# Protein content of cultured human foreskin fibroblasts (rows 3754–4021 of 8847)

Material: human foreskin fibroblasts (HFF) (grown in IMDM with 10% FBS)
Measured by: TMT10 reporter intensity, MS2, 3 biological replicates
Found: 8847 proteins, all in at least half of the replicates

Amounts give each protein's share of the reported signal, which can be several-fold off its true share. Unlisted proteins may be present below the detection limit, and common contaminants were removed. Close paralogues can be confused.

gene	protein	abundance (ppm)
GUF1	Translation factor GUF1, mitochondrial	57
ZWILCH	Protein zwilch homolog	57
EPB41L1	Band 4.1-like protein 1	57
SMNDC1	Survival of motor neuron-related-splicing factor 30	57
CDCA8	Borealin	57
ARMC8	Armadillo repeat-containing protein 8	57
C11orf68	UPF0696 protein C11orf68	57
UBR7	Putative E3 ubiquitin-protein ligase UBR7	57
EMSY	BRCA2-interacting transcriptional repressor EMSY	57
EXOSC4	Exosome complex component RRP41	57
TTI1	TELO2-interacting protein 1 homolog	57
PRKCH	Protein kinase C eta type	57
SSU72	RNA polymerase II subunit A C-terminal domain phosphatase SSU72	57
JUN	Transcription factor Jun	57
DPY19L1	Protein C-mannosyl-transferase DPY19L1	57
MRPS6	Small ribosomal subunit protein bS6m	57
TDP1	Tyrosyl-DNA phosphodiesterase 1	57
SNF8	Vacuolar-sorting protein SNF8	57
PRSS12	Neurotrypsin	57
ARK2N	Protein ARK2N	57
GRHL2	Grainyhead-like protein 2 homolog	57
H2AZ2/H2AZ1	Histone H2A.V	57
XPO6	Exportin-6	57
ATP13A3	Polyamine-transporting ATPase 13A3	57
GLT8D1	Glycosyltransferase 8 domain-containing protein 1	57
PIGS	GPI-anchor transamidase component PIGS	57
MIX23	Protein MIX23	57
TRIM22	E3 ubiquitin-protein ligase TRIM22	57
SUN2	SUN domain-containing protein 2	57
KLC4	Kinesin light chain 4	57
GLA	Alpha-galactosidase A	57
XRCC4	DNA repair protein XRCC4	57
PDZRN3	E3 ubiquitin-protein ligase PDZRN3	57
MTPAP	Poly(A) RNA polymerase, mitochondrial	56
CNOT11	CCR4-NOT transcription complex subunit 11	56
CPSF4	Cleavage and polyadenylation specificity factor subunit 4	56
AUP1	Lipid droplet-regulating VLDL assembly factor AUP1	56
PRIM2	DNA primase large subunit	56
ERBB2	Receptor tyrosine-protein kinase erbB-2	56
XIAP	E3 ubiquitin-protein ligase XIAP	56
EPCAM	Epithelial cell adhesion molecule	56
OBI1	ORC ubiquitin ligase 1	56
OGFR	Opioid growth factor receptor	56
PLD3	5'-3' exonuclease PLD3	56
IREB2	Iron-responsive element-binding protein 2	56
RINT1	RAD50-interacting protein 1	56
DTX3L	E3 ubiquitin-protein ligase DTX3L	56
TST	Thiosulfate sulfurtransferase	56
KIF21B	Kinesin-like protein KIF21B	56
NOP9	Nucleolar protein 9	56
TATDN1	Deoxyribonuclease TATDN1	56
ANKZF1	tRNA endonuclease ANKZF1	56
RPUSD2	Pseudouridylate synthase RPUSD2	56
LRRC8D	Volume-regulated anion channel subunit LRRC8D	56
GCC1	GRIP and coiled-coil domain-containing protein 1	56
AGO1	Protein argonaute-1	56
PYM1	Partner of Y14 and mago	56
WDR62	WD repeat-containing protein 62	56
CDK5RAP2	CDK5 regulatory subunit-associated protein 2	56
USP36	Ubiquitin carboxyl-terminal hydrolase 36	56
CEP350	Centrosome-associated protein 350	56
ARMC1	Armadillo repeat-containing protein 1	56
MINDY3	Ubiquitin carboxyl-terminal hydrolase MINDY-3	56
RPS26/RPS26P11	Small ribosomal subunit protein eS26	56
AGTPBP1	Cytosolic carboxypeptidase 1	56
TSC1	Hamartin	56
WDR7	WD repeat-containing protein 7	56
KDM5C	Lysine-specific demethylase 5C	55
CHMP6	Charged multivesicular body protein 6	55
CRYZL1	Quinone oxidoreductase-like protein 1	55
RNF25	E3 ubiquitin-protein ligase RNF25	55
RALBP1	RalA-binding protein 1	55
INTS9	Integrator complex subunit 9	55
CMSS1	Protein CMSS1	55
B4DLN1	Mitochondrial dicarboxylate carrier	55
CLMP	CXADR-like membrane protein	55
WDR37	WD repeat-containing protein 37	55
POLR2G	DNA-directed RNA polymerase II subunit RPB7	55
SMC6	Structural maintenance of chromosomes protein 6	55
NELFE	Negative elongation factor E	55
BCKDHA	2-oxoisovalerate dehydrogenase subunit alpha, mitochondrial	55
TAF15	TATA-binding protein-associated factor 2N	55
WDR45	WD repeat domain phosphoinositide-interacting protein 4	55
MRPL22	Large ribosomal subunit protein uL22m	55
GPX7	Glutathione peroxidase 7	55
MRPS16	Small ribosomal subunit protein bS16m	55
ATP6AP2	Renin receptor	55
SDC1	Syndecan-1	55
CEP135	Centrosomal protein of 135 kDa	55
POLR3C	DNA-directed RNA polymerase III subunit RPC3	55
MRPL49	Large ribosomal subunit protein mL49	55
TRMT2A	tRNA (uracil-5-)-methyltransferase homolog A	55
SLC38A2	Sodium-coupled neutral amino acid symporter 2	55
MYADM	Myeloid-associated differentiation marker	55
RNF14	E3 ubiquitin-protein ligase RNF14	55
ZFP36L2	mRNA decay activator protein ZFP36L2	55
RECQL5	ATP-dependent DNA helicase Q5	55
TASOR2	Protein TASOR 2	55
C18orf32	UPF0729 protein C18orf32	55
MCM3AP	Germinal-center associated nuclear protein	55
OSBPL1A	Oxysterol-binding protein-related protein 1	55
RSBN1L	Lysine-specific demethylase RSBN1L	55
MEPCE	7SK snRNA methylphosphate capping enzyme	55
IMPDH1	Inosine-5'-monophosphate dehydrogenase 1	55
KIF5A	Kinesin heavy chain isoform 5A	55
UBE2H	Ubiquitin-conjugating enzyme E2 H	55
CPS1	Carbamoyl-phosphate synthase [ammonia], mitochondrial	55
ZGPAT	Zinc finger CCCH-type with G patch domain-containing protein	55
KMT2A	Histone-lysine N-methyltransferase 2A	55
TP53RK	EKC/KEOPS complex subunit TP53RK	55
CYBC1	Cytochrome b-245 chaperone 1	55
CLEC16A	Protein CLEC16A	55
PTS	6-pyruvoyl tetrahydrobiopterin synthase	55
BABAM2	BRISC and BRCA1-A complex member 2	55
DNPEP	Aspartyl aminopeptidase	55
SFN	14-3-3 protein sigma	55
TXNRD2	Thioredoxin reductase 2, mitochondrial	54
EXOSC2	Exosome complex component RRP4	54
USP34	Ubiquitin carboxyl-terminal hydrolase 34	54
PAXX	Protein PAXX	54
RPRD1A	Regulation of nuclear pre-mRNA domain-containing protein 1A	54
TLE4	Transducin-like enhancer protein 4	54
CYC1	Cytochrome c1, heme protein, mitochondrial	54
PDRG1	p53 and DNA damage-regulated protein 1	54
CDR2L	Cerebellar degeneration-related protein 2-like	54
ARID5B	AT-rich interactive domain-containing protein 5B	54
SUPV3L1	ATP-dependent RNA helicase SUPV3L1, mitochondrial	54
VPS37B	Vacuolar protein sorting-associated protein 37B	54
RNPS1	RNA-binding protein with serine-rich domain 1	54
HSPB8	Heat shock protein beta-8	54
TRIM16	Tripartite motif-containing protein 16	54
SENP3	Sentrin-specific protease 3	54
RPP40	Ribonuclease P protein subunit p40	54
TAOK3	Serine/threonine-protein kinase TAO3	54
OTUD6B	Deubiquitinase OTUD6B	54
MGME1	Mitochondrial genome maintenance exonuclease 1	54
HOOK2	Protein Hook homolog 2	54
RBM8A	RNA-binding protein 8A	54
GRK2	Beta-adrenergic receptor kinase 1	54
NIF3L1	NIF3-like protein 1	54
RTKN	Rhotekin	54
MAN1A1	Mannosyl-oligosaccharide 1,2-alpha-mannosidase IA	54
GGA2	ADP-ribosylation factor-binding protein GGA2	54
PARVB	Beta-parvin	54
TOP3B	DNA topoisomerase 3-beta-1	54
KIAA1755	Uncharacterized protein KIAA1755	54
EHBP1L1	EH domain-binding protein 1-like protein 1	54
METTL9	Protein-L-histidine N-pros-methyltransferase	54
KIAA1143	Uncharacterized protein KIAA1143	54
MCUR1	Mitochondrial calcium uniporter regulator 1	54
DTL	Denticleless protein homolog	54
TCEAL4	Transcription elongation factor A protein-like 4	54
TTC7A	Tetratricopeptide repeat protein 7A	54
INTS8	Integrator complex subunit 8	54
GALNS	N-acetylgalactosamine-6-sulfatase	54
DDRGK1	DDRGK domain-containing protein 1	53
SRR	Serine racemase	53
TIMM21	Mitochondrial import inner membrane translocase subunit Tim21	53
LIN28B	Lin-28 homolog B	53
DHX33	ATP-dependent RNA helicase DHX33	53
ARIH2	E3 ubiquitin-protein ligase ARIH2	53
EMP3	Epithelial membrane protein 3	53
MAP3K2	Mitogen-activated protein kinase kinase kinase 2	53
RPIA	Ribose-5-phosphate isomerase	53
CNTNAP1	Contactin-associated protein 1	53
LGALS8	Galectin-8	53
CBLB	E3 ubiquitin-protein ligase CBL-B	53
CDK2	Cyclin-dependent kinase 2	53
EPHB4	Ephrin type-B receptor 4	53
GRAMD2B	GRAM domain-containing protein 2B	53
EGLN1	Egl nine homolog 1	53
CEP55	Centrosomal protein of 55 kDa	53
DCBLD2	Discoidin, CUB and LCCL domain-containing protein 2	53
METTL2B	tRNA N(3)-cytidine methyltransferase METTL2B	53
IMPACT	Protein IMPACT	53
EIF4E2	Eukaryotic translation initiation factor 4E type 2	53
LRWD1	Leucine-rich repeat and WD repeat-containing protein 1	53
SALL2	Sal-like protein 2	53
SDE2	Splicing regulator SDE2	53
AGPAT3	1-acyl-sn-glycerol-3-phosphate acyltransferase gamma	53
PLA2G15	Lysosomal phospholipase A and acyltransferase	53
MAB21L1	Putative nucleotidyltransferase MAB21L1	53
CDCA2	Cell division cycle-associated protein 2	53
GLE1	mRNA export factor GLE1	53
ITCH	E3 ubiquitin-protein ligase Itchy homolog	53
NCOA4	Nuclear receptor coactivator 4	53
ZFYVE21	Zinc finger FYVE domain-containing protein 21	53
MYG1	MYG1 exonuclease	53
HMGCR	3-hydroxy-3-methylglutaryl-coenzyme A reductase	53
PRIM1	DNA primase small subunit	53
RREB1	Ras-responsive element-binding protein 1	53
SUDS3	Sin3 histone deacetylase corepressor complex component SDS3	53
DHRS1	Dehydrogenase/reductase SDR family member 1	53
EDRF1	Erythroid differentiation-related factor 1	53
CDK9	Cyclin-dependent kinase 9	52
PATJ	InaD-like protein	52
CREBBP	CREB-binding protein	52
DPP7	Dipeptidyl peptidase 2	52
FST	Follistatin	52
TEX2	Testis-expressed protein 2	52
POLR2H	DNA-directed RNA polymerases I, II, and III subunit RPABC3	52
LMTK2	Serine/threonine-protein kinase LMTK2	52
ANKMY2	Ankyrin repeat and MYND domain-containing protein 2	52
IFT81	Intraflagellar transport protein 81 homolog	52
CLU	Clusterin	52
CCDC138	Coiled-coil domain-containing protein 138	52
MTMR2	Phosphatidylinositol-3,5-bisphosphate 3-phosphatase MTMR2	52
NUMB	Protein numb homolog	52
NDUFS4	NADH dehydrogenase [ubiquinone] iron-sulfur protein 4, mitochondrial	52
SDF2	Stromal cell-derived factor 2	52
PBX1	Pre-B-cell leukemia transcription factor 1	52
GULP1	PTB domain-containing engulfment adapter protein 1	52
UCKL1	Uridine-cytidine kinase-like 1	52
LMF2	Lipase maturation factor 2	52
GRN	Progranulin	52
SEC61G	Protein transport protein Sec61 subunit gamma	52
ROR1	Inactive tyrosine-protein kinase transmembrane receptor ROR1	52
DNA2	DNA replication ATP-dependent helicase/nuclease DNA2	52
STON1	Stonin-1	52
HGH1	Protein HGH1 homolog	52
SAMD4B	Protein Smaug homolog 2	52
SELENOF	Selenoprotein F	52
ABHD16A	Phosphatidylserine lipase ABHD16A	52
LSM8	U6 snRNA-associated Sm-like protein LSm8	52
CKMT1A	Creatine kinase U-type, mitochondrial	52
NT5C3B	7-methylguanosine phosphate-specific 5'-nucleotidase	52
DES	Desmin	51
ZNFX1	NFX1-type zinc finger-containing protein 1	51
NCAPD3	Condensin-2 complex subunit D3	51
POP4	Ribonuclease P protein subunit p29	51
CARHSP1	Calcium-regulated heat-stable protein 1	51
MAP1LC3B/MAP1LC3B2	Microtubule-associated protein 1 light chain 3 beta	51
ISG15	Ubiquitin-like protein ISG15	51
PRTFDC1	Phosphoribosyltransferase domain-containing protein 1	51
RNASEH2A	Ribonuclease H2 subunit A	51
HAGH	Hydroxyacylglutathione hydrolase, mitochondrial	51
DOCK6	Dedicator of cytokinesis protein 6	51
TGFBRAP1	Transforming growth factor-beta receptor-associated protein 1	51
UFSP2	Ufm1-specific protease 2	51
NIPSNAP3A	Protein NipSnap homolog 3A	51
UHRF2	E3 ubiquitin-protein ligase UHRF2	51
FAM107B	Protein FAM107B	51
RAP2B	Ras-related protein Rap-2b	51
NDUFA6	NADH dehydrogenase [ubiquinone] 1 alpha subcomplex subunit 6	51
PPP2R1B	Serine/threonine-protein phosphatase 2A 65 kDa regulatory subunit A beta isoform	51
BIN3	Bridging integrator 3	51
RAB5A	Ras-related protein Rab-5A	51
LDLRAP1	Low density lipoprotein receptor adapter protein 1	51
CRELD2	Protein disulfide isomerase CRELD2	51
SRSF7	Serine/arginine-rich splicing factor 7	51
KIRREL1	Kin of IRRE-like protein 1	51
PSMF1	Proteasome inhibitor PI31 subunit	51
STARD7	StAR-related lipid transfer protein 7, mitochondrial	51
RIMOC1	RAB7A-interacting MON1-CCZ1 complex subunit 1	51
FAM83G	Protein FAM83G	51
MED14	Mediator of RNA polymerase II transcription subunit 14	51
HSDL1	Inactive hydroxysteroid dehydrogenase-like protein 1	51
MIB1	E3 ubiquitin-protein ligase MIB1	51
PPIL2	RING-type E3 ubiquitin-protein ligase PPIL2	51
SSBP1	Single-stranded DNA-binding protein, mitochondrial	51
CDIPT	CDP-diacylglycerol--inositol 3-phosphatidyltransferase	51
RNGTT	mRNA-capping enzyme	51
ATP5MC2/ATP5MC1/ATP5MC3	ATP synthase F(0) complex subunit C2, mitochondrial	51
ARL2	ADP-ribosylation factor-like protein 2	51
SYNJ2BP	Synaptojanin-2-binding protein	51
MYO5B	Unconventional myosin-Vb	51
BUD31	Protein BUD31 homolog	51
KDM5B	Lysine-specific demethylase 5B	51